# Proteome of Percoll-purified leaf chloroplasts from Arabidopsis thaliana (rows 1–193 of 1354)

Chloroplasts were isolated from rosette leaves of Arabidopsis thaliana Col-0 plants grown under short days, using differential centrifugation followed by a Percoll step gradient, and their proteins were digested with trypsin for LC-MS/MS. The sample comes from a comparison of organellar proteomes in flowering plants whose mitochondrial genomes differ greatly in gene content. Chloroplasts hold both proteins encoded by their own genome and many nuclear-encoded proteins imported from the cytosol.

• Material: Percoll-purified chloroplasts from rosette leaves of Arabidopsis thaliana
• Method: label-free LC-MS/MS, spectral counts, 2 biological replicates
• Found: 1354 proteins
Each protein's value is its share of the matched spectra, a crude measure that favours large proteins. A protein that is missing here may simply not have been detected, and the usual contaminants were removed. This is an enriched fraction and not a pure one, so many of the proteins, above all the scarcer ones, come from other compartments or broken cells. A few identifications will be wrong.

rank	gene	protein	abundance (%)
1	atpB	ATP synthase subunit beta, chloroplastic	2.3
2	rbcL	Ribulose bisphosphate carboxylase large chain	2.3
3	psbB	Photosystem II CP47 reaction center protein	1.7
4	atpA	ATP synthase subunit alpha, chloroplastic	1.1
5	PSBP1	Oxygen-evolving enhancer protein 2-1, chloroplastic	1.1
6	LHB1B1	Chlorophyll a-b binding protein, chloroplastic	1.1
7	PSBO1	Oxygen-evolving enhancer protein 1-1, chloroplastic	1
8	psaB	Photosystem I P700 chlorophyll a apoprotein A2	1
9	psbC	Photosystem II CP43 reaction center protein	0.98
10	RCA	Ribulose bisphosphate carboxylase/oxygenase activase, chloroplastic	0.9
11	psaD1	Photosystem I reaction center subunit II-1, chloroplastic	0.74
12	LOX2	Lipoxygenase 2, chloroplastic	0.64
13	LHCB5	Chlorophyll a-b binding protein CP26, chloroplastic	0.63
14	psbA	Photosystem II protein D1	0.57
15	FTSH2	ATP-dependent zinc metalloprotease FTSH 2, chloroplastic	0.56
16	PGK1	Phosphoglycerate kinase 1, chloroplastic	0.54
17	TKL-1	Transketolase-1, chloroplastic	0.53
18	ATPC1	ATP synthase gamma chain 1, chloroplastic	0.52
19	FTSH1	ATP-dependent zinc metalloprotease FTSH 1, chloroplastic	0.5
20	CYP74A	Allene oxide synthase, chloroplastic	0.49
21	ATPD	ATP synthase subunit delta, chloroplastic	0.48
22	GLU1	Ferredoxin-dependent glutamate synthase 1, chloroplastic/mitochondrial	0.47
23	CLPC1	Chaperone protein ClpC1, chloroplastic	0.47
24	At4g21280	16 kDa subunit of oxygen evolving system of photosystem II	0.46
25	LHCB4.1	Chlorophyll a-b binding protein CP29.1, chloroplastic	0.43
26	PTAC16	Protein PLASTID TRANSCRIPTIONALLY ACTIVE 16, chloroplastic	0.41
27	petA	Cytochrome f	0.4
28	CHLP	Geranylgeranyl diphosphate reductase, chloroplastic	0.38
29	TUFA	Elongation factor Tu, chloroplastic	0.37
30	RBCS-1A	Ribulose bisphosphate carboxylase small subunit 1A, chloroplastic	0.37
31	GAPB	Glyceraldehyde-3-phosphate dehydrogenase GAPB, chloroplastic	0.37
32	LHCA3	Photosystem I chlorophyll a/b-binding protein 3-1, chloroplastic	0.36
33	AN1_LOCUS1714	Chlorophyll a-b binding protein, chloroplastic	0.36
34	psaA	Photosystem I P700 chlorophyll a apoprotein A1	0.35
35	CPN60B1	Chaperonin 60 subunit beta 1, chloroplastic	0.33
36	GAPA1	Glyceraldehyde-3-phosphate dehydrogenase GAPA1, chloroplastic	0.32
37	psbD	Photosystem II D2 protein	0.31
38	HSP70-6	Heat shock 70 kDa protein 6, chloroplastic	0.31
39	LHCB2.2	Chlorophyll a-b binding protein 2.2, chloroplastic	0.3
40	SOQ1	Protein SUPPRESSOR OF QUENCHING 1, chloroplastic	0.3
41	FBA2	Fructose-bisphosphate aldolase 2, chloroplastic	0.29
42	CSP41B	Chloroplast stem-loop binding protein of 41 kDa b, chloroplastic	0.29
43	CPN60A1	Chaperonin 60 subunit alpha 1, chloroplastic	0.29
44	A0A7G2ESL0	(thale cress) hypothetical protein	0.29
45	LFNR1	Ferredoxin--NADP reductase, leaf isozyme 1, chloroplastic	0.28
46	TIC110	Protein TIC110, chloroplastic	0.28
47	TL29	Thylakoid lumenal 29 kDa protein, chloroplastic	0.28
48	MFP1	MAR-binding filament-like protein 1	0.28
49	PSBS	Photosystem II 22 kDa protein, chloroplastic	0.28
50	PETs	Polyprotein of EF-Ts, chloroplastic	0.27
51	atpF	ATP synthase subunit b, chloroplastic	0.27
52	CYP38	Peptidyl-prolyl cis-trans isomerase CYP38, chloroplastic	0.27
53	TIC62	Protein TIC 62, chloroplastic	0.26
54	PORB	Protochlorophyllide reductase B, chloroplastic	0.26
55	TOC159	Translocase of chloroplast 159, chloroplastic	0.26
56	HCF136	Photosystem II stability/assembly factor HCF136, chloroplastic	0.25
57	FZL	Probable transmembrane GTPase FZO-like, chloroplastic	0.25
58	CAC3	Acetyl-coenzyme A carboxylase carboxyl transferase subunit alpha, chloroplastic	0.25
59	CAS	Calcium sensing receptor, chloroplastic	0.25
60	PREP1	Presequence protease 1, chloroplastic/mitochondrial	0.25
61	PORC	Protochlorophyllide reductase C, chloroplastic	0.24
62	PSAL	Photosystem I reaction center subunit XI, chloroplastic	0.24
63	PSAH1	Photosystem I reaction center subunit VI-1, chloroplastic	0.24
64	CPEFG	Elongation factor G, chloroplastic	0.23
65	GLN2	Glutamine synthetase, chloroplastic/mitochondrial	0.23
66	At1g54780	UPF0603 protein At1g54780, chloroplastic	0.23
67	At1g32060	Phosphoribulokinase, chloroplastic	0.22
68	FFC	Signal recognition particle subunit SRP54, chloroplastic	0.21
69	LHCB1.1	Chlorophyll a-b binding protein 2, chloroplastic	0.21
70	PAP6	Plastid-lipid-associated protein 6, chloroplastic	0.21
71	PSBR	Photosystem II 10 kDa polypeptide, chloroplastic	0.21
72	GBSS1	Granule-bound starch synthase 1, chloroplastic/amyloplastic	0.21
73	psbE	Cytochrome b559 subunit alpha	0.21
74	PDE334	AT4g32260/F10M6_100	0.21
75	CHLH	Magnesium-chelatase subunit ChlH, chloroplastic	0.21
76	BCA1	Beta carbonic anhydrase 1, chloroplastic	0.21
77	PSAF	Photosystem I reaction center subunit III, chloroplastic	0.21
78	HSP90-5	Heat shock protein 90-5, chloroplastic	0.21
79	PHS1	Alpha-glucan phosphorylase 1	0.2
80	MET1	Protein MET1, chloroplastic	0.2
81	At3g55800	Sedoheptulose-1,7-bisphosphatase, chloroplastic	0.2
82	ASP5	Aspartate aminotransferase, chloroplastic	0.2
83	At5g02940	Putative ion channel POLLUX-like 1	0.2
84	ndhS	NAD(P)H-quinone oxidoreductase subunit S, chloroplastic	0.19
85	ADG2	Glucose-1-phosphate adenylyltransferase large subunit 1, chloroplastic	0.19
86	RPL1	Large ribosomal subunit protein uL1c	0.19
87	SIR	Assimilatory sulfite reductase (ferredoxin), chloroplastic	0.18
88	LFNR2	Ferredoxin--NADP reductase, leaf isozyme 2, chloroplastic	0.18
89	CAT3	Catalase-3	0.18
90	PPOX1	Protoporphyrinogen oxidase 1, chloroplastic	0.18
91	GWD1	Alpha-glucan water dikinase 1, chloroplastic	0.18
92	CSP41A	Chloroplast stem-loop binding protein of 41 kDa a, chloroplastic	0.18
93	APXT	L-ascorbate peroxidase T, chloroplastic	0.18
94	PSBQ2	Oxygen-evolving enhancer protein 3-2, chloroplastic	0.18
95	SECA1	Protein translocase subunit SECA1, chloroplastic	0.18
96	NIR1	Ferredoxin--nitrite reductase, chloroplastic	0.18
97	CHLM	Magnesium protoporphyrin IX methyltransferase, chloroplastic	0.18
98	CARB	Carbamoyl phosphate synthase arginine-specific large chain, chloroplastic	0.18
99	LHCA4	Chlorophyll a-b binding protein 4, chloroplastic	0.18
100	FTSH5	ATP-dependent zinc metalloprotease FTSH 5, chloroplastic	0.18
101	OASB	Cysteine synthase, chloroplastic/chromoplastic	0.18
102	AAC1	ADP,ATP carrier protein 1, mitochondrial	0.17
103	BAS1	2-Cys peroxiredoxin BAS1, chloroplastic	0.17
104	ZEP	Zeaxanthin epoxidase, chloroplastic	0.17
105	AXX17_At4g21680	Adenylosuccinate lyase	0.17
106	ABC1K1	Protein ACTIVITY OF BC1 COMPLEX KINASE 1, chloroplastic	0.17
107	TOC75-3	Protein TOC75-3, chloroplastic	0.17
108	At3g58610	Ketol-acid reductoisomerase, chloroplastic	0.17
109	CCD4	Probable carotenoid cleavage dioxygenase 4, chloroplastic	0.16
110	HEMC	Porphobilinogen deaminase, chloroplastic	0.16
111	GLT1	Glutamate synthase 1 [NADH], chloroplastic	0.16
112	At5g08670	ATP synthase subunit beta-1, mitochondrial	0.16
113	CAC2	Biotin carboxylase, chloroplastic	0.16
114	APS1	Glucose-1-phosphate adenylyltransferase small subunit, chloroplastic	0.16
115	PGI1	Glucose-6-phosphate isomerase 1, chloroplastic	0.16
116	TIC214	Protein TIC 214	0.16
117	RNJ	Ribonuclease J	0.16
118	BGLU18	Beta-D-glucopyranosyl abscisate beta-glucosidase	0.15
119	AN1_LOCUS8576	(thale cress) hypothetical protein	0.15
120	CYP37	Peptidyl-prolyl cis-trans isomerase CYP37, chloroplastic	0.15
121	PSAE2	Photosystem I reaction center subunit IV B, chloroplastic	0.15
122	PSBO2	Oxygen-evolving enhancer protein 1-2, chloroplastic	0.15
123	ndhH	NAD(P)H-quinone oxidoreductase subunit H, chloroplastic	0.15
124	PAP1	Probable plastid-lipid-associated protein 1, chloroplastic	0.15
125	RPS1	Small ribosomal subunit protein bS1c	0.15
126	VIPP1	Membrane-associated protein VIPP1, chloroplastic	0.15
127	FBA1	Fructose-bisphosphate aldolase 1, chloroplastic	0.15
128	MRO11.7	GPI-anchored adhesin-like protein	0.15
129	TIM	Triosephosphate isomerase, chloroplastic	0.15
130	CYP20-3	Peptidyl-prolyl cis-trans isomerase CYP20-3, chloroplastic	0.14
131	At5g35170	Adenylate kinase 5, chloroplastic	0.14
132	RBCS-2B	Ribulose bisphosphate carboxylase small subunit 2B, chloroplastic	0.14
133	PDS	15-cis-phytoene desaturase, chloroplastic/chromoplastic	0.14
134	AXX17_At1g65710	Rieske domain-containing protein	0.14
135	PRXQ	Peroxiredoxin Q, chloroplastic	0.14
136	LTA2	Dihydrolipoyllysine-residue acetyltransferase component 4 of pyruvate dehydrogenase complex, chloroplastic	0.14
137	PGD3	6-phosphogluconate dehydrogenase, decarboxylating 3, chloroplastic	0.14
138	TIG	Trigger factor-like protein TIG, Chloroplastic	0.14
139	STR4	Rhodanese-like domain-containing protein 4, chloroplastic	0.14
140	CFBP1	Fructose-1,6-bisphosphatase 1, chloroplastic	0.14
141	PNSB2	Photosynthetic NDH subunit of subcomplex B 2, chloroplastic	0.14
142	rps3	Small ribosomal subunit protein uS3c	0.14
143	MPH1	Protein MAINTENANCE OF PSII UNDER HIGH LIGHT 1	0.14
144	psaC	Photosystem I iron-sulfur center	0.14
145	RRF	Ribosome-recycling factor, chloroplastic	0.14
146	CSD2	Superoxide dismutase [Cu-Zn] 2, chloroplastic	0.14
147	AOR	NADPH-dependent alkenal/one oxidoreductase, chloroplastic	0.14
148	RPL6	Large ribosomal subunit protein uL6c	0.14
149	At4g24830	Argininosuccinate synthase, chloroplastic	0.14
150	CPX1	Coproporphyrinogen-III oxidase 1, chloroplastic	0.14
151	AMY3	Alpha-amylase 3, chloroplastic	0.14
152	STN7	Serine/threonine-protein kinase STN7, chloroplastic	0.13
153	GSA2	Glutamate-1-semialdehyde 2,1-aminomutase 2, chloroplastic	0.13
154	PSAN	Photosystem I reaction center subunit N, chloroplastic	0.13
155	THI1	Thiamine thiazole synthase, chloroplastic	0.13
156	DEGP1	Protease Do-like 1, chloroplastic	0.13
157	GWD3	Phosphoglucan, water dikinase, chloroplastic	0.13
158	atpE	ATP synthase epsilon chain, chloroplastic	0.13
159	STN8	Serine/threonine-protein kinase STN8, chloroplastic	0.13
160	AT9943_LOCUS7	Pyruvate dehydrogenase E1 component subunit alpha	0.13
161	At2g37660	Uncharacterized protein At2g37660, chloroplastic	0.13
162	CP31A	31 kDa ribonucleoprotein, chloroplastic	0.13
163	DHAD	Dihydroxy-acid dehydratase, chloroplastic	0.13
164	RPL5	Large ribosomal subunit protein uL5c	0.13
165	PPDK	Pyruvate, phosphate dikinase 1, chloroplastic	0.13
166	PRXIIE	Peroxiredoxin-2E, chloroplastic	0.13
167	GAPC2	Glyceraldehyde-3-phosphate dehydrogenase GAPC2, cytosolic	0.13
168	DHAR3	Glutathione S-transferase DHAR3, chloroplastic	0.13
169	rps5	Small ribosomal subunit protein uS5c	0.13
170	AAE15	Long-chain-fatty-acid--[acyl-carrier-protein] ligase AEE15, chloroplastic	0.13
171	petC	Cytochrome b6-f complex iron-sulfur subunit, chloroplastic	0.13
172	PSAT1	Phosphoserine aminotransferase 1, chloroplastic	0.13
173	PGMP	Phosphoglucomutase, chloroplastic	0.13
174	AT9943_LOCUS7852	(thale cress) hypothetical protein	0.13
175	PGDH1	D-3-phosphoglycerate dehydrogenase 1, chloroplastic	0.13
176	HCF244	Protein HIGH CHLOROPHYLL FLUORESCENCE PHENOTYPE 244, chloroplastic	0.12
177	LESV	Protein LIKE EARLY STARVATION, chloroplastic	0.12
178	RH3	DEAD-box ATP-dependent RNA helicase 3, chloroplastic	0.12
179	Y3IP1	Ycf3-interacting protein 1, chloroplastic	0.12
180	SFR2	Galactolipid galactosyltransferase SFR2, chloroplastic	0.12
181	LHCB3	Chlorophyll a-b binding protein 3, chloroplastic	0.12
182	PKP2	Plastidial pyruvate kinase 2	0.12
183	AOC2	Allene oxide cyclase 2, chloroplastic	0.12
184	PURA	Adenylosuccinate synthetase, chloroplastic	0.12
185	At1g74260	Probable phosphoribosylformylglycinamidine synthase, chloroplastic/mitochondrial	0.12
186	SPPA	Serine protease SPPA, chloroplastic	0.12
187	RPL4	Large ribosomal subunit protein uL4c	0.12
188	accD	Acetyl-coenzyme A carboxylase carboxyl transferase subunit beta, chloroplastic	0.12
189	BGLU44	Beta-glucosidase 44	0.12
190	CHLD	Magnesium-chelatase subunit ChlD, chloroplastic	0.12
191	FTSH8	ATP-dependent zinc metalloprotease FTSH 8, chloroplastic	0.12
192	At5g58330	Malate dehydrogenase [NADP], chloroplastic	0.12
193	IMDH3	3-isopropylmalate dehydrogenase 3, chloroplastic	0.12

The most abundant proteins are the photosynthetic machinery: ATP synthase, the Rubisco large chain, photosystem I and II core subunits, light-harvesting chlorophyll a/b-binding proteins and the oxygen-evolving complex. These include both plastid-encoded subunits (atpB, rbcL, psbB, psaB) and imported nuclear-encoded ones. Lipoxygenase 2 and allene oxide synthase, the plastid enzymes that begin jasmonate synthesis, also rank high.